PHACTR3 (Phosphatase and actin regulator 3), Homo sapiens [Q96KR7]

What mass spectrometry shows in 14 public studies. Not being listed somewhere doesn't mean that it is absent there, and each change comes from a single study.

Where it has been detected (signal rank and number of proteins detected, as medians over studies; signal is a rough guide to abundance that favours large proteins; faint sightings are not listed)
- PL-21 cells — rank 2000 of 5700 (1 study)
- OCI-AML3 cells — rank 3000 of 5200 (2 studies, 2200 to 3800)
- AML cells — rank 3500 of 6600 (1 study)
- cerebral cortex — rank 3600 of 6200 (2 studies)
- prefrontal cortex — rank 4300 of 8500 (1 study)
- perirhinal cortex — rank 3300 of 4900 (1 study)
- hippocampus — rank 3500 of 5300 (1 study)
- OCI-AML2 cells — rank 3500 of 5200 (2 studies, 3000 to 3900)
- THP-1 cells — rank 3800 of 6200 (2 studies, 3500 to 4100)
- SKM-1 cells — rank 4000 of 6000 (1 study)
- KCNR cells — rank 6000 of 8700 (1 study)

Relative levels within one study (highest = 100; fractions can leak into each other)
- PL-21 cells 100, OCI-AML3 cells 29, OCI-AML2 cells 27, SKM-1 cells 26, down to NB4 cells 3
- RCH-ACV cells 100, COG-LL-319h cells 87, Kasumi-2 cells 62, MHH-CALL-3 cells 62, down to MOLT-3 cells 4

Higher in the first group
- cortical organoids (IDMA medium) vs undifferentiated iPSCs [10-week cortical organoids differentiated from human induced pluripotent stem cells vs human induced pluripotent stem cells (UCLiOO017-A-1 line)]: quantified only in IDMA organoid (n=3)
- Ngn2-induced neurons (18 days) vs hiPSCs [human hiPSC-derived Ngn2-induced neurons vs human hiPSCs]: quantified only in iN neurons (n=2)

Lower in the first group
- TGS1 knockdown vs control shRNA [human acute myeloid leukaemia cells]: 1.5x (n=3)
- 24 h after induction vs uninduced, both DMSO vehicle [chromatin fraction of human BLaER1 cells]: quantified only in 0 h DMSO (n=3)